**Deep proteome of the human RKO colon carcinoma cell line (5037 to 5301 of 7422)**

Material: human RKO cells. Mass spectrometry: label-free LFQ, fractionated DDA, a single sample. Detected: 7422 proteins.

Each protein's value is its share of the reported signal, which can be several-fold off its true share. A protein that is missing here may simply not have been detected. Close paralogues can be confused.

Gene	Accession	Protein	Share (ppm)
NANP	Q8TBE9	N-acylneuraminate-9-phosphatase	8.6
UXS1	Q8NBZ7	UDP-glucuronic acid decarboxylase 1	8.6
EGR1	P18146	Early growth response protein 1	8.6
YIPF4	Q9BSR8	Protein YIPF4	8.6
MAP3K4	Q9Y6R4	Mitogen-activated protein kinase kinase kinase 4	8.6
FRMD6	Q96NE9	FERM domain-containing protein 6	8.6
SDC1	P18827	Syndecan-1	8.5
NEMP1	O14524	Nuclear envelope integral membrane protein 1	8.5
ABCB6	Q9NP58	ATP-binding cassette sub-family B member 6	8.5
TEFM	Q96QE5	Transcription elongation factor, mitochondrial	8.5
GPX1	P07203	Glutathione peroxidase 1	8.5
NUP42	O15504	Nucleoporin NUP42	8.5
FARP1	Q9Y4F1	FERM, ARHGEF and pleckstrin domain-containing protein 1	8.5
SMARCAD1	Q9H4L7	SWI/SNF-related matrix-associated actin-dependent regulator of chromatin subfamily A containing DEAD/H box 1	8.5
SLC35F2	Q8IXU6	Solute carrier family 35 member F2	8.5
TAB2	Q9NYJ8	TGF-beta-activated kinase 1 and MAP3K7-binding protein 2	8.5
PRXL2B	Q8TBF2	Prostamide/prostaglandin F synthase	8.5
ACYP1	P07311	Acylphosphatase-1	8.4
AKT1	P31749	RAC-alpha serine/threonine-protein kinase	8.4
HID1	Q8IV36	Protein HID1	8.4
TAF8	Q7Z7C8	Transcription initiation factor TFIID subunit 8	8.4
GALNT7	Q86SF2	N-acetylgalactosaminyltransferase 7	8.4
NARF	Q9UHQ1	Nuclear prelamin A recognition factor	8.4
PODXL2	Q9NZ53	Podocalyxin-like protein 2	8.4
SPG7	Q9UQ90	Mitochondrial inner membrane m-AAA protease component paraplegin	8.4
BTBD10	Q9BSF8	BTB/POZ domain-containing protein 10	8.4
CRACR2A	Q9BSW2	EF-hand calcium-binding domain-containing protein 4B	8.4
FSAF1	Q8NDD1	40S small subunit processome assembly factor 1	8.4
SNX15	Q9NRS6	Sorting nexin-15	8.4
CREBBP	Q92793	CREB-binding protein	8.4
TUBAL3	A6NHL2	Tubulin alpha chain-like 3	8.3
ZFAND5	O76080	AN1-type zinc finger protein 5	8.3
INPP5F	Q9Y2H2	Phosphatidylinositide phosphatase SAC2	8.3
NRF1	Q16656	Nuclear respiratory factor 1	8.3
MIF4GD	A9UHW6	MIF4G domain-containing protein	8.3
SLC44A1	Q8WWI5	Choline transporter-like protein 1	8.3
KIF18B	Q86Y91	Kinesin-like protein KIF18B	8.3
APOBEC3F	M4VR43	single-stranded DNA cytosine deaminase	8.3
NEK4	P51957	Serine/threonine-protein kinase Nek4	8.2
RC3H2	Q9HBD1	Roquin-2	8.2
SIPA1	Q96FS4	Signal-induced proliferation-associated protein 1	8.2
ARHGAP22	Q7Z5H3	Rho GTPase-activating protein 22	8.2
ELP6	Q0PNE2	Elongator complex protein 6	8.2
B4DQZ7	B4DQZ7	cDNA FLJ50838, highly similar to Apoptotic chromatin condensation inducer in thenucleus	8.2
GOLT1B	Q9Y3E0	Vesicle transport protein GOT1B	8.2
GTPBP8	Q8N3Z3	GTP-binding protein 8	8.2
SNX30	Q5VWJ9	Sorting nexin-30	8.2
RAD54L2	Q9Y4B4	Helicase ARIP4	8.2
ZC3H7B	Q9UGR2	Zinc finger CCCH domain-containing protein 7B	8.2
ENPP4	Q9Y6X5	Bis(5'-adenosyl)-triphosphatase ENPP4	8.1
DIS3L	Q8TF46	DIS3-like exonuclease 1	8.1
C2CD5	Q86YS7	C2 domain-containing protein 5	8.1
GMNN	O75496	Geminin	8.1
VHL	P40337	von Hippel-Lindau disease tumor suppressor	8.1
PFKFB3	Q16875	6-phosphofructo-2-kinase/fructose-2,6-bisphosphatase 3	8.1
AGAP3	Q96P47	Arf-GAP with GTPase, ANK repeat and PH domain-containing protein 3	8.1
SHROOM3	Q8TF72	Protein Shroom3	8.1
VPS41	P49754	Vacuolar protein sorting-associated protein 41 homolog	8.1
YIF1A	O95070	Protein YIF1A	8.1
TAF1/TAF1L	P21675	Transcription initiation factor TFIID subunit 1	8.1
FAM83G	A6ND36	Protein FAM83G	8.1
SMYD2	Q9NRG4	N-lysine methyltransferase SMYD2	8.1
GPAT3	Q53EU6	Glycerol-3-phosphate acyltransferase 3	8
KLHL21	Q9UJP4	Kelch-like protein 21	8
E2k	Q16187	Dihydrolipoyllysine-residue succinyltransferase component of 2-oxoglutarate dehydrogenase complex, mitochondrial	8
DMAC2L	Q99766	ATP synthase subunit s, mitochondrial	8
FIGNL1	Q6PIW4	Fidgetin-like protein 1	8
NRGN	Q92686	Neurogranin	8
ALG6	Q9Y672	Dolichyl pyrophosphate Man9GlcNAc2 alpha-1,3-glucosyltransferase	8
DENND3	A2RUS2	DENN domain-containing protein 3	8
WASHC3	Q9Y3C0	WASH complex subunit 3	8
ZNF668	Q96K58	Zinc finger protein 668	8
RNF220	Q5VTB9	E3 ubiquitin-protein ligase RNF220	8
KBTBD8	Q8NFY9	Kelch repeat and BTB domain-containing protein 8	8
DHRS11	Q6UWP2	Dehydrogenase/reductase SDR family member 11	8
MEA1	A0A2R8Y7W8	Male-enhanced antigen 1	8
HDDC3	Q8N4P3	Guanosine-3',5'-bis(diphosphate) 3'-pyrophosphohydrolase MESH1	8
LENG1	Q96BZ8	Leukocyte receptor cluster member 1	8
UEVLD	Q8IX04	Ubiquitin-conjugating enzyme E2 variant 3	7.9
NKAP	Q8N5F7	NF-kappa-B-activating protein	7.9
MLF2	Q15773	Myeloid leukemia factor 2	7.9
ALG11	Q2TAA5	GDP-Man:Man(3)GlcNAc(2)-PP-Dol alpha-1,2-mannosyltransferase	7.9
CDKN1A	P38936	Cyclin-dependent kinase inhibitor 1	7.9
TLCD3A	Q8TBR7	TLC domain-containing protein 3A	7.9
AACS	Q86V21	Acetoacetyl-CoA synthetase	7.9
ZMYND11	Q15326	Zinc finger MYND domain-containing protein 11	7.9
SIRT2	Q8IXJ6	NAD-dependent protein deacetylase sirtuin-2	7.9
KLF16	Q9BXK1	Krueppel-like factor 16	7.9
PNISR	Q8TF01	Arginine/serine-rich protein PNISR	7.9
LDAH	Q9H6V9	Lipid droplet-associated hydrolase	7.9
CEP85L	Q5SZL2	Centrosomal protein of 85 kDa-like	7.9
COQ7	Q99807	NADPH-dependent 3-demethoxyubiquinone 3-hydroxylase, mitochondrial	7.9
HIRA	P54198	Protein HIRA	7.9
BARGIN	Q6ZT62	Bargin	7.9
HOOK1	Q9UJC3	Protein Hook homolog 1	7.8
SETMAR	Q53H47	Histone-lysine N-methyltransferase SETMAR	7.8
PFKFB2	O60825	6-phosphofructo-2-kinase/fructose-2,6-bisphosphatase 2	7.8
ST7	Q9NRC1	Suppressor of tumorigenicity 7 protein	7.8
DHTKD1	Q96HY7	2-oxoadipate dehydrogenase complex component E1	7.8
ZMIZ2	Q8NF64	Zinc finger MIZ domain-containing protein 2	7.8
NCOR2	Q9Y618	Nuclear receptor corepressor 2	7.8
ODF2	Q5BJF6	Outer dense fiber protein 2	7.8
ATN1	P54259	Atrophin-1	7.8
PPTC7	Q8NI37	Protein phosphatase PTC7 homolog	7.8
CWF19L2	Q2TBE0	CWF19-like protein 2	7.8
PTPRA	P18433	Receptor-type tyrosine-protein phosphatase alpha	7.8
NUDT3	O95989	Diphosphoinositol polyphosphate phosphohydrolase 1	7.8
WASF1	Q92558	Actin-binding protein WASF1	7.8
PARP10	A2RUM0	Poly [ADP-ribose] polymerase	7.8
GRPEL2	Q8TAA5	GrpE protein homolog 2, mitochondrial	7.8
RAD51	Q06609	DNA repair protein RAD51 homolog 1	7.7
CRADD	P78560	Death domain-containing protein CRADD	7.7
TRAPPC8	Q9Y2L5	Trafficking protein particle complex subunit 8	7.7
USE1	Q9NZ43	Vesicle transport protein USE1	7.7
KBTBD4	Q9NVX7	Kelch repeat and BTB domain-containing protein 4	7.7
SMG5	Q9UPR3	Nonsense-mediated mRNA decay factor SMG5	7.7
GNG7	O60262	Guanine nucleotide-binding protein G(I)/G(S)/G(O) subunit gamma-7	7.7
ITGAV	P06756	Integrin alpha-V	7.7
NOGOC	A6XGP7	Reticulon	7.7
PMM1	Q92871	Phosphomannomutase 1	7.7
C6orf47	O95873	Uncharacterized protein C6orf47	7.7
ZSCAN26	Q16670	Zinc finger and SCAN domain-containing protein 26	7.6
NFIX	Q14938	Nuclear factor 1 X-type	7.6
F8A1	P23610	40-kDa huntingtin-associated protein	7.6
CGN	Q9P2M7	Cingulin	7.6
TBC1D22A	Q8WUA7	TBC1 domain family member 22A	7.6
MT-ND4	P03905	NADH-ubiquinone oxidoreductase chain 4	7.6
RAMAC	Q9BTL3	RNA guanine-N7 methyltransferase activating subunit	7.6
TOR2A	Q5JU69	Torsin-2A	7.6
LYRM4	Q9HD34	LYR motif-containing protein 4	7.6
SNX21	Q969T3	Sorting nexin-21	7.6
MPC2	O95563	Mitochondrial pyruvate carrier 2	7.6
RNF138	Q8WVD3	E3 ubiquitin-protein ligase RNF138	7.6
NSMCE1	Q8WV22	Non-structural maintenance of chromosomes element 1 homolog	7.6
RBMS2	Q15434	RNA-binding motif, single-stranded-interacting protein 2	7.5
CTNNAL1	Q9UBT7	Alpha-catulin	7.5
ACD	Q96AP0	Adrenocortical dysplasia protein homolog	7.5
ANKRD27	Q96NW4	Ankyrin repeat domain-containing protein 27	7.5
IFT74	Q96LB3	Intraflagellar transport protein 74 homolog	7.5
IP6K1	Q92551	Inositol hexakisphosphate kinase 1	7.5
EEFSEC	P57772	Selenocysteine-specific elongation factor	7.5
INO80E	Q8NBZ0	INO80 complex subunit E	7.5
NOMO2/NOMO3	Q5JPE7	BOS complex subunit NOMO2	7.5
ARID4A	P29374	AT-rich interactive domain-containing protein 4A	7.5
EHHADH	Q08426	Peroxisomal bifunctional enzyme	7.5
CAPN15	O75808	Calpain-15	7.5
COMMD2	Q86X83	COMM domain-containing protein 2	7.5
EIF4EBP2	Q13542	Eukaryotic translation initiation factor 4E-binding protein 2	7.5
ABL2	P42684	Tyrosine-protein kinase ABL2	7.5
SLC12A9	Q9BXP2	Solute carrier family 12 member 9	7.5
GDAP2	Q9NXN4	Ganglioside-induced differentiation-associated protein 2	7.5
FRA10AC1	Q70Z53	Protein FRA10AC1	7.4
VTI1A	Q96AJ9	Vesicle transport through interaction with t-SNAREs homolog 1A	7.4
CCDC134	Q9H6E4	Coiled-coil domain-containing protein 134	7.4
B4GALT5	O43286	Beta-1,4-galactosyltransferase 5	7.4
PIEZO1	Q92508	Piezo-type mechanosensitive ion channel component 1	7.4
ELF2	B7Z720	E74-like factor 2 (Ets domain transcription factor), isoform CRA_b	7.4
UBE2G2	P60604	Ubiquitin-conjugating enzyme E2 G2	7.4
PASK	Q96RG2	PAS domain-containing serine/threonine-protein kinase	7.4
MTMR3	Q13615	Phosphatidylinositol-3,5-bisphosphate 3-phosphatase MTMR3	7.4
AGO1	Q9UL18	Protein argonaute-1	7.4
SH3BP2	P78314	SH3 domain-binding protein 2	7.4
C5orf24	Q7Z6I8	UPF0461 protein C5orf24	7.4
PCOLN3	D3DX81		7.4
TSPAN6	O43657	Tetraspanin-6	7.4
SIRT6	Q8N6T7	NAD-dependent protein deacylase sirtuin-6	7.4
VWDE	Q8N2E2	von Willebrand factor D and EGF domain-containing protein	7.4
FAM210A	Q96ND0	Protein FAM210A	7.4
TIMM22	Q9Y584	Mitochondrial import inner membrane translocase subunit Tim22	7.4
KCTD12	Q96CX2	BTB/POZ domain-containing protein KCTD12	7.4
ALG12	Q9BV10	Dol-P-Man:Man(7)GlcNAc(2)-PP-Dol alpha-1,6-mannosyltransferase	7.4
PMF1	Q6P1K2	Polyamine-modulated factor 1	7.4
DHRS7B	Q6IAN0	Dehydrogenase/reductase SDR family member 7B	7.4
PLEKHF2	Q9H8W4	Pleckstrin homology domain-containing family F member 2	7.3
EPB41L5	Q9HCM4	Band 4.1-like protein 5	7.3
UQCC4	Q4G0I0	Ubiquinol-cytochrome c reductase complex assembly factor 4	7.3
ISG20	Q96AZ6	Interferon-stimulated gene 20 kDa protein	7.3
ARHGAP18	Q8N392	Rho GTPase-activating protein 18	7.3
KCTD3	Q9Y597	BTB/POZ domain-containing protein KCTD3	7.3
FASTKD3	Q14CZ7	FAST kinase domain-containing protein 3, mitochondrial	7.3
GDE1	Q9NZC3	Glycerophosphodiester phosphodiesterase 1	7.3
FAM83D	Q9H4H8	Protein FAM83D	7.3
MASTL	Q96GX5	Serine/threonine-protein kinase greatwall	7.3
DERPC	P0CG12	Decreased expression in renal and prostate cancer protein	7.3
PGM2L1	Q6PCE3	Glucose 1,6-bisphosphate synthase	7.2
C1orf198	Q9H425	Uncharacterized protein C1orf198	7.2
CYSTM1	Q9H1C7	Cysteine-rich and transmembrane domain-containing protein 1	7.2
PWWP2A	Q96N64	PWWP domain-containing protein 2A	7.2
GOLGA7	Q7Z5G4	Golgin subfamily A member 7	7.2
MED4	Q9NPJ6	Mediator of RNA polymerase II transcription subunit 4	7.2
ZBTB7A	O95365	Zinc finger and BTB domain-containing protein 7A	7.2
CYBC1	Q9BQA9	Cytochrome b-245 chaperone 1	7.2
TRAPPC11	Q7Z392	Trafficking protein particle complex subunit 11	7.2
EMC6	Q9BV81	ER membrane protein complex subunit 6	7.2
GPALPP1	Q8IXQ4	GPALPP motifs-containing protein 1	7.2
CHST14	Q8NCH0	Carbohydrate sulfotransferase 14	7.2
MTIF3	Q9H2K0	Translation initiation factor IF-3, mitochondrial	7.2
ESCO2	Q56NI9	N-acetyltransferase ESCO2	7.2
STEAP1	Q9UHE8	STEAP1 protein	7.1
SELENOT	P62341	Thioredoxin reductase-like selenoprotein T	7.1
ARNT	P27540	Aryl hydrocarbon receptor nuclear translocator	7.1
FOXJ3	Q9UPW0	Forkhead box protein J3	7.1
STIM2	Q9P246	Stromal interaction molecule 2	7.1
MED18	Q9BUE0	Mediator of RNA polymerase II transcription subunit 18	7.1
MOB2	Q70IA6	MOB kinase activator 2	7.1
DMAC2	Q9NW81	Distal membrane-arm assembly complex protein 2	7.1
NABP2	Q9BQ15	SOSS complex subunit B1	7.1
CLK3	P49761	Dual specificity protein kinase CLK3	7.1
STX16	O14662	Syntaxin-16	7.1
SYNM	O15061	Synemin	7.1
CCDC18	Q5T9S5	Coiled-coil domain-containing protein 18	7
SBF1	O95248	Myotubularin-related protein 5	7
SCFD2	Q8WU76	Sec1 family domain-containing protein 2	7
NLRX1	Q86UT6	NLR family member X1	7
ACP6	Q9NPH0	Lysophosphatidic acid phosphatase type 6	7
NCEH1	Q6PIU2	Neutral cholesterol ester hydrolase 1	7
AVEN	Q9NQS1	Cell death regulator Aven	7
ERICH1	Q86X53	Glutamate-rich protein 1	7
POGK	Q9P215	Pogo transposable element with KRAB domain	7
ZC3H8	Q8N5P1	Zinc finger CCCH domain-containing protein 8	7
TVP23B/TVP23C	Q9NYZ1	Golgi apparatus membrane protein TVP23 homolog B	7
B3KPX5	B3KPX5	Asparaginyl-tRNA synthetase	7
C1orf122	Q6ZSJ8	Uncharacterized protein C1orf122	7
SPRYD3	Q8NCJ5	SPRY domain-containing protein 3	7
PDCD2	Q16342	Programmed cell death protein 2	7
CTIF	O43310	CBP80/20-dependent translation initiation factor	7
DNAJC16	Q9Y2G8	DnaJ homolog subfamily C member 16	7
DIAPH3	Q9NSV4	Protein diaphanous homolog 3	7
PNPLA2	Q96AD5	Patatin-like phospholipase domain-containing protein 2	7
CARD19	Q96LW7	Caspase recruitment domain-containing protein 19	7
BORCS6	Q96GS4	BLOC-1-related complex subunit 6	7
MOCS2	O96007	Molybdopterin synthase catalytic subunit	6.9
HSD17B7	P56937	3-keto-steroid reductase/17-beta-hydroxysteroid dehydrogenase 7	6.9
GULP1	Q9UBP9	PTB domain-containing engulfment adapter protein 1	6.9
PDRG1	Q9NUG6	p53 and DNA damage-regulated protein 1	6.9
WDR7	Q9Y4E6	WD repeat-containing protein 7	6.9
SNX33	Q8WV41	Sorting nexin-33	6.9
IAH1	Q2TAA2	Isoamyl acetate-hydrolyzing esterase 1 homolog	6.9
P3H3	Q8IVL6	Prolyl 3-hydroxylase 3	6.9
SFXN2	Q96NB2	Sideroflexin-2	6.9
RP9	Q8TA86	Retinitis pigmentosa 9 protein	6.9
GGPS1	O95749	Geranylgeranyl pyrophosphate synthase	6.9
CNOT8	Q9UFF9	CCR4-NOT transcription complex subunit 8	6.9
SFT2D3	Q587I9	Vesicle transport protein SFT2C	6.9
MELK	Q14680	Maternal embryonic leucine zipper kinase	6.9
TUT1	Q9H6E5	Speckle targeted PIP5K1A-regulated poly(A) polymerase	6.9
OSGEPL1	Q9H4B0	tRNA N6-adenosine threonylcarbamoyltransferase, mitochondrial	6.9
TYW3	Q6IPR3	tRNA wybutosine-synthesizing protein 3 homolog	6.9
RHPN2	Q8IUC4	Rhophilin-2	6.9
TRADD	Q15628	Tumor necrosis factor receptor type 1-associated DEATH domain protein	6.8
SLC2A6	Q9UGQ3	Solute carrier family 2, facilitated glucose transporter member 6	6.8
CENPX	A8MT69	Centromere protein X	6.8
CEP76	Q8TAP6	Centrosomal protein of 76 kDa	6.8
METTL8	Q9H825	tRNA N(3)-cytidine methyltransferase METTL8, mitochondrial	6.8
CDIPT	O14735	CDP-diacylglycerol--inositol 3-phosphatidyltransferase	6.8
ZKSCAN8	Q15776	Zinc finger protein with KRAB and SCAN domains 8	6.8
KCNAB2	Q13303	Voltage-gated potassium channel subunit beta-2	6.8
C19orf47	Q8N9M1	Uncharacterized protein C19orf47	6.8
TTL	Q8NG68	Tubulin--tyrosine ligase	6.8
WDR59	Q6PJI9	GATOR2 complex protein WDR59	6.8
KIF20A	O95235	Kinesin-like protein KIF20A	6.8
B4DN17	B4DN17	Methenyltetrahydrofolate synthase domain-containing protein	6.8
RP2	O75695	Protein XRP2	6.8
IPO13	O94829	Importin-13	6.8
NEIL2	Q969S2	Endonuclease 8-like 2	6.8